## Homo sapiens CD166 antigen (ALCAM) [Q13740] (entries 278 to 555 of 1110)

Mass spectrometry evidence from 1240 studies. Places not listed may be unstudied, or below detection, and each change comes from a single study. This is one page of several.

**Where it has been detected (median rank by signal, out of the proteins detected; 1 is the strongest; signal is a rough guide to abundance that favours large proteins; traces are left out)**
* SQ20B cells | #890 of 3200 (1 study)
* RPTEC/TERT1 cells | #900 of 3300 (2 studies, 870 to 930)
* SK-MEL-28 cells | #1600 of 11000 (1 study)
* HepaRG cells | #740 of 2200 (3 studies, 590 to 870)
* OVCAR-3 cells | #1400 of 7300 (3 studies, 640 to 2400)
* podocytes | #820 of 2700 (2 studies, 660 to 980)
* lung | #1100 of 4700 (7 studies, 370 to 2000)
* monocyte-derived macrophages | #1000 of 4300 (9 studies, middle half 740 to 1200)
* kidney organoids | #1000 of 3800 (2 studies, 460 to 1500)
* pancreatic islets | #1200 of 5200 (2 studies, 940 to 1400)
* urothelial cells | #1400 of 7500 (1 study)
* endothelial cells | #1100 of 4300 (1 study)
* iPSC-derived cardioids | #1100 of 4600 (1 study)
* endometrial stromal cells | #580 of 1300 (1 study)
* SGBS preadipocytes | #830 of 2600 (1 study)
* myoblasts | #840 of 2700 (2 studies, 710 to 970)
* mesenchymal stem cells | #1100 of 4800 (4 studies, 570 to 2500)
* OVCAR-8 cells | #1300 of 6000 (3 studies, 890 to 1600)
* iPSC-derived skeletal muscle cells | #560 of 1200 (1 study)
* alveolar type 2 epithelial cells | #840 of 2600 (1 study)
* HCC38 cells | #510 of 960 (1 study)
* MCF10A cells | #1200 of 5600 (9 studies, middle half 1000 to 1600)
* triple-negative breast cancer cells | #800 of 2300 (1 study)
* SCC61 cells | #960 of 3300 (1 study)
* urothelial cells (Homo sapiens with BK polyomavirus) | #1500 of 7500 (1 study)
* A1847 cells | #1100 of 4400 (1 study)
* lentoid bodies | #1600 of 8700 (1 study)
* pancreatic duct-like organoids | #1100 of 4200 (1 study)
* NCH82 cells | #860 of 2600 (1 study)
* HaCaT cells | #1100 of 3900 (7 studies, 660 to 1500)
* ES-2 cells | #1200 of 4800 (1 study)
* 293T cells (Homo sapiens with Severe acute respiratory syndrome coronavirus 2) | #1500 of 7600 (1 study)
* SW1463 cells | #1600 of 8600 (1 study)
* ECRF24 cells | #990 of 3300 (1 study)
* urinary bladder | #1200 of 4600 (1 study)
* UMRC-2 cells | #850 of 2400 (1 study)
* UPMD2 cells | #970 of 3200 (1 study)
* lung tumor | #1200 of 4700 (5 studies, 900 to 2300)
* metastatic pancreatic ductal adenocarcinoma tumor | #1400 of 7000 (1 study)
* myotubes | #870 of 2500 (3 studies, 730 to 1400)
* pancreatic cancer cells | #1200 of 5100 (2 studies, 580 to 1900)
* endothelial colony forming cells | #1600 of 8300 (1 study)
* AC16 cells | #1400 of 6500 (2 studies, 1200 to 1600)
* 293T cells | #1300 of 5400 (2 studies, 1100 to 1400)
* BT-474 cells | #1400 of 5800 (4 studies, 870 to 2800)
* spinal cord | #510 of 820 (1 study)
* A549 cells (Homo sapiens with Influenza B virus) | #1300 of 5300 (1 study)
* mature monocyte-derived dendritic cells (Homo sapiens with human herpesvirus 2) | #1100 of 3800 (1 study)
* EGI-1 cells | #1400 of 5800 (1 study)
* U-87 MG cells | #1500 of 7400 (3 studies, 1000 to 1800)
* A673 cells | #1400 of 5900 (2 studies, 510 to 2300)
* NCI-H1975 cells | #1300 of 5500 (2 studies, 510 to 2200)
* breast tumor | #1100 of 3900 (6 studies, 910 to 2700)
* JSQ-3 cells | #1000 of 3300 (1 study)
* BPH1 cells | #730 of 1600 (1 study)
* temporal lobe | #1100 of 3800 (1 study)
* monocyte-derived mature dendritic cells | #1100 of 3900 (1 study)
* OV81.2 cells | #1600 of 7200 (1 study)
* differentiated neurons | #1000 of 3200 (1 study)
* DAOY cells | #1400 of 5900 (2 studies, 1200 to 1700)
* ACHN cells | #1100 of 3400 (1 study)
* high-grade glioma | #1300 of 4600 (1 study)
* SUIT-2.028 cells | #780 of 1700 (1 study)
* mature monocyte-derived dendritic cells | #1200 of 3800 (1 study)
* Patu-T cells | #990 of 2800 (1 study)
* A431 cells | #1500 of 6200 (4 studies, 1200 to 2300)
* OECM-1 cells | #1500 of 6700 (1 study)
* Huh7 cells (Homo sapiens with Poliovirus) | #800 of 1800 (1 study)
* PL45 cells | #950 of 2500 (1 study)
* HSMM-C3 cells | #1200 of 4100 (1 study)
* pancreas | #1500 of 6300 (2 studies, 1400 to 1600)
* HFE cells | #780 of 1700 (1 study)
* hESC-derived organoids | #1600 of 7200 (1 study)
* iPSC-derived dopaminergic neurons | #1800 of 8800 (1 study)
* Kasumi-1 cells | #1400 of 5200 (2 studies, 370 to 2400)
* iris | #1000 of 2800 (1 study)
* T47D cells | #1300 of 4800 (7 studies, 560 to 2200)
* coronary artery endothelial cells | #1200 of 3900 (4 studies, 570 to 1800)
* occipital cortex | #1200 of 3800 (1 study)
* SK-MEL-147 cells | #1800 of 8000 (1 study)
* breast cell lines | #960 of 2300 (1 study)
* nasal secretions | #740 of 1400 (1 study)
* occipital artery | #1300 of 4200 (1 study)
* HT-1080 cells | #1400 of 5000 (5 studies, 670 to 1700)
* dentate gyrus | #1400 of 4900 (1 study)
* aortic endothelial cells | #1600 of 6100 (2 studies, 560 to 2600)
* meninges | #1000 of 2800 (2 studies, 480 to 1600)
* iPSC-derived microglia | #1600 of 6500 (3 studies, 1100 to 1900)
* OKF6/TERT1 cells | #1300 of 4100 (1 study)
* stem cell-derived cardiomyocyte aggregates | #1300 of 4000 (1 study)
* HEK293A cells | #1300 of 4400 (1 study)
* DU145 cells | #1600 of 6200 (2 studies, 1300 to 1900)
* maternal-fetal contact region | #700 of 1200 (1 study)
* blood outgrowth endothelial cells | #1900 of 8300 (1 study)
* NB1 cells | #1900 of 8300 (2 studies, 1500 to 2300)
* white matter | #910 of 2000 (6 studies, 720 to 1100)
* NB4 cells | #1600 of 6000 (1 study)
* amygdala | #850 of 1700 (1 study)
* H1944 cells | #1100 of 2700 (1 study)
* Mono-Mac-6 cells | #1600 of 6000 (1 study)
* cancer cell lines | #1700 of 6900 (2 studies, 1100 to 2300)
* MCF7-TR cells | #1200 of 3100 (1 study)
* HepG2 cells | #1700 of 6400 (18 studies, middle half 1400 to 2200)
* HCT116 cells | #1600 of 5700 (29 studies, middle half 1300 to 2200)
* Huh7 cells (Homo sapiens with Zika virus) | #880 of 1800 (1 study)
* OE33 cells | #1400 of 4600 (2 studies, 970 to 1800)
* MDA-MB-231-LM2 cells | #1600 of 5600 (1 study)
* LNCaP cells | #1500 of 5000 (8 studies, middle half 1200 to 2000)
* COR-L24 cells | #1900 of 8500 (1 study)
* femoral artery | #1300 of 3600 (1 study)
* prefrontal cortex | #860 of 1600 (3 studies, 670 to 900)
* placenta barrier model | #1800 of 7000 (1 study)
* QBI-293 cells | #1800 of 7000 (1 study)
* OCI-AML5 cells | #1700 of 5900 (1 study)
* PSN1 cells | #2100 of 8900 (1 study)
* cortical neurons | #1000 of 2200 (1 study)
* liver endothelial cells | #2000 of 8400 (1 study)
* CA1 region of hippocampus | #1600 of 5300 (1 study)
* EBC-1 cells | #1500 of 5000 (2 studies, 1200 to 1800)
* MM6 cells | #1700 of 5900 (1 study)
* prostate | #1500 of 4700 (2 studies, 730 to 2300)
* Ewing sarcoma xenograft tumors (Homo sapiens with Mus musculus) | #1700 of 5600 (1 study)
* ovary | #1300 of 3600 (2 studies, 1200 to 1400)
* cardiac organoids | #1600 of 5200 (2 studies, 1500 to 1700)
* pancreatic tumor | #1900 of 7600 (3 studies, 1700 to 3100)
* SEM cells | #2000 of 8100 (1 study)
* hepatic stellate cells | #1800 of 6400 (1 study)
* epithelium overlying fibroblastic foci | #1100 of 2500 (1 study)
* perirhinal cortex | #1600 of 4900 (1 study)
* HPDE cells | #1100 of 2500 (1 study)
* SiHa cells (Homo sapiens with Human papillomavirus type 16) | #1400 of 3900 (1 study)
* SNU-387 cells | #1800 of 6300 (2 studies, 1700 to 1900)
* HPAF-II cells | #1400 of 3800 (2 studies, 960 to 1800)
* dorsolateral prefrontal cortex | #1200 of 2800 (1 study)
* liver spheroids | #1800 of 5900 (1 study)
* C-28/I2 cells | #1400 of 3800 (1 study)
* lung adenocarcinoma cells | #2000 of 7100 (2 studies, 1600 to 2300)
* HFFF-TERT fibroblasts (Homo sapiens with Human betaherpesvirus 5) | #1900 of 7000 (2 studies, 840 to 3000)
* Flp-In T-REx 293 cells | #2100 of 8300 (1 study)
* induced hepatocytes | #1800 of 5900 (1 study)
* SCC13 cells | #1500 of 4400 (1 study)
* jejunal enteroids | #1900 of 6700 (1 study)
* esophagus | #1800 of 5800 (3 studies, 750 to 3700)
* gingival epithelial cells | #790 of 1100 (1 study)
* brown adipocytes | #1300 of 3100 (1 study)
* HBEC3-KT cells | #1600 of 4600 (1 study)
* umbilical vein endothelial cells | #1700 of 5400 (5 studies, 920 to 1900)
* drain fluid | #830 of 1200 (1 study)
* RMG-1 cells | #1200 of 2500 (1 study)
* HepAD38 cells | #1600 of 4400 (1 study)
* HFF cells infected with parasites (Toxoplasma gondii with Homo sapiens) | #1500 of 4000 (1 study)
* H292 cells | #980 of 1700 (1 study)
* MCF-7 cells | #1600 of 4700 (27 studies, middle half 1300 to 1900)
* NCI-H2030 cells | #1800 of 5600 (2 studies, 1400 to 2200)
* ReN-derived astrocytes | #1200 of 2300 (1 study)
* cerebral organoids | #1800 of 5700 (8 studies, middle half 1600 to 2000)
* NIH:OVCAR-3 cells | #1700 of 4900 (1 study)
* pancreatic ductal adenocarcinoma cells | #920 of 1400 (1 study)
* HCT-15 cells | #1900 of 5900 (2 studies, 410 to 3300)
* EOL-1 cells | #1900 of 5900 (1 study)
* retinal pigment epithelium | #2100 of 7100 (1 study)
* endometrium | #1500 of 4000 (1 study)
* QH cells | #1500 of 3500 (1 study)
* brain endothelial cells | #2300 of 8500 (1 study)
* surgical drain fluid | #1000 of 1700 (1 study)
* thyroid gland | #1600 of 4100 (2 studies, 1000 to 2100)
* Huh7 cells (Homo sapiens with MERS coronavirus) | #2100 of 6900 (1 study)
* metastatic tumor | #1100 of 2100 (1 study)
* brain microvascular endothelial cells | #1700 of 4900 (5 studies, 1400 to 2500)
* tear fluid | #1400 of 3100 (4 studies, 530 to 1600)
* TIG-3 cells | #2100 of 6700 (1 study)
* MAST109 cells | #2400 of 8700 (1 study)
* RD cells | #2200 of 7700 (2 studies, 2100 to 2300)
* KG-1a cells | #2000 of 6000 (1 study)
* HEK293 cells | #2100 of 6800 (37 studies, middle half 1400 to 2500)
* LGG275 astrocytoma cells | #1800 of 5300 (1 study)
* SUIT-2 cells | #1300 of 2500 (1 study)
* colon cancer cells | #2000 of 6100 (1 study)
* lung microvascular endothelial cells | #1800 of 4600 (1 study)
* anterior lens capsule | #1900 of 5500 (1 study)
* luminal progenitor cells | #2000 of 5800 (1 study)
* hepatocyte spheroids | #1500 of 3200 (3 studies, 1400 to 1600)
* Huh7 xenograft tumor (Homo sapiens with Mus musculus) | #1800 of 4400 (1 study)
* Caki-2 cells | #1500 of 3300 (1 study)
* urine | #1000 of 1500 (3 studies, 580 to 1300)
* A375R cells | #2000 of 5600 (1 study)
* primary hepatocytes | #2000 of 5400 (2 studies, 1900 to 2000)
* colon submucosa/wall | #1500 of 3000 (1 study)
* right atrium | #1900 of 5200 (2 studies, 1800 to 2100)
* SKM-1 cells | #2100 of 6000 (1 study)
* iPSC-derived podocytes | #1600 of 3400 (1 study)
* OCI-Ly1 cells | #2400 of 7900 (1 study)
* kidney | #2000 of 5400 (2 studies, 1500 to 2500)
* osteosarcoma cells | #2300 of 7100 (1 study)
* colorectal cancer organoids | #2100 of 6200 (3 studies, 740 to 2400)
* intracellular in epithelial cells (Pseudomonas aeruginosa with Homo sapiens) | #1800 of 4200 (1 study)
* iPS cells | #2300 of 7100 (2 studies, 1800 to 2900)
* lung endothelial cells | #2500 of 8500 (1 study)
* frontal lobe | #1500 of 3000 (1 study)
* HBLAK cells | #1400 of 2400 (1 study)
* THP-1 cells | #1900 of 4800 (17 studies, middle half 1600 to 2000)
* N/TERT keratinocytes | #1900 of 4700 (1 study)
* pleura | #2100 of 5500 (1 study)
* diffuse intrinsic pontine glioma cells | #1400 of 2600 (1 study)
* T-REx-293 cells | #2300 of 7100 (2 studies, 2000 to 2700)
* choroid plexus organoids | #2200 of 6300 (1 study)
* SF188 cells | #1500 of 2800 (1 study)
* GSC456 glioblastoma stem cells | #2400 of 7000 (1 study)
* kidney tubulointerstitium | #2300 of 6800 (1 study)
* HEK293 Flp-In cells | #2600 of 8400 (1 study)
* HUVEC-CS cells | #2200 of 5900 (1 study)
* ovarian carcinoma | #1900 of 4400 (1 study)
* SD-1 cells | #2200 of 5700 (1 study)
* liver | #2000 of 4800 (18 studies, middle half 1400 to 2400)
* hepatocytes | #1900 of 4100 (7 studies, 1400 to 2400)
* brainstem organoids | #1600 of 3000 (1 study)
* MDA-MB-415 cells | #1900 of 4000 (1 study)
* NCI-H1650 cells | #1700 of 3300 (1 study)
* HL-60 cells | #2200 of 5500 (4 studies, 1600 to 2600)
* cerebellum | #1800 of 3500 (4 studies, 1400 to 2200)
* AsPC-1 cells | #1500 of 2500 (1 study)
* colon organoids | #1700 of 3300 (3 studies, 1500 to 3300)
* intestine | #1400 of 2200 (1 study)
* embryoid bodies | #2500 of 7200 (1 study)
* HEK293T cells | #2300 of 5800 (34 studies, middle half 1700 to 2800)
* cardiac endothelial cells | #2700 of 8400 (1 study)
* PNT1A cells | #2200 of 5300 (1 study)
* MD55A3 cells | #2700 of 7700 (1 study)
* iPSC-derived cardiac cells | #2500 of 6800 (1 study)
* PLB-985 cells | #2300 of 5900 (1 study)
* giant cell tumor of bone cells | #2600 of 7000 (1 study)
* iPSC-derived cortical neurons | #2300 of 5500 (2 studies, 310 to 4200)
* MelJuSo cells | #2200 of 5000 (2 studies, 1500 to 2800)
* cultured breast cell line | #2500 of 6900 (1 study)
* fibroblasts (Homo sapiens with human cytomegalovirus) | #2500 of 6600 (1 study)
* organotypic epidermis | #2500 of 6700 (1 study)
* A2780 cells | #2600 of 7300 (3 studies, 2200 to 3300)
* Ramos cells | #2500 of 6600 (3 studies, 650 to 3500)
* germinal vesicle oocytes | #2400 of 6000 (1 study)
* A375 cells | #2400 of 6200 (8 studies, middle half 1500 to 3000)
* cultured adipocytes | #2400 of 6000 (1 study)
* NCI-H838 cells | #1800 of 3100 (1 study)
* fibroblasts (Homo sapiens with Human betaherpesvirus 5) | #2600 of 6900 (1 study)
* BT12 cells | #1500 of 2400 (1 study)
* CHME3 cells | #1900 of 3800 (1 study)
* OCI-AML2 cells | #2300 of 5200 (2 studies, 2100 to 2400)
* ME-1 cells | #2400 of 5800 (1 study)
* kidney endothelial cells | #2900 of 8500 (1 study)
* HEK293T cells (Homo sapiens with Severe acute respiratory syndrome coronavirus 2) | #2300 of 5200 (1 study)
* aortic valve | #2000 of 3800 (1 study)
* circulating osteoprogenitor cells | #1700 of 2900 (1 study)
* HCC1937 cells | #2000 of 4100 (1 study)
* DLD-1 cells | #2400 of 5600 (6 studies, 1200 to 4100)
* liver metastasis | #2700 of 7000 (1 study)
* Ewing sarcoma cells | #2700 of 7300 (1 study)
* trigeminal ganglion | #1500 of 2300 (1 study)
* KG-1 cells | #2500 of 6000 (1 study)
* MOLM-13 cells | #2800 of 7600 (2 studies, 1900 to 3700)
* RS4;11 cells | #2500 of 5800 (1 study)
* pluripotent stem cell-derived neurons | #2100 of 4100 (1 study)
* SK-BR-3 cells | #2500 of 5700 (2 studies, 2000 to 2900)
* skin-derived mast cells | #2100 of 4100 (1 study)
* sonicate fluid | #1700 of 2700 (1 study)
* embryonic stem cells | #3100 of 9000 (3 studies, 2300 to 3600)
* pancreatic neuroendocrine neoplasm | #2800 of 7000 (1 study)
* colon | #2300 of 4800 (3 studies, 1600 to 3000)
* Caco-2 cells | #2800 of 7100 (2 studies, 2600 to 3000)
* macrophages | #2000 of 3600 (2 studies, 1600 to 2500)
* middle temporal gyrus | #1900 of 3200 (1 study)
* sensorimotor cortex | #1900 of 3200 (1 study)
* KURAMOCHI cells | #2400 of 5100 (1 study)
* exocrine pancreas | #2600 of 5800 (2 studies, 1900 to 3200)
* keratinocytes | #2200 of 4200 (5 studies, 300 to 2500)
* induced pluripotent stem cells | #3000 of 7700 (11 studies, middle half 2200 to 3300)
* enteroids | #2700 of 6300 (1 study)
* jejunal mucosa | #2700 of 6400 (1 study)
* A431/CCKBR cells | #2000 of 3500 (1 study)
* dermal microvascular endothelial cells | #2800 of 6700 (2 studies, 2200 to 3400)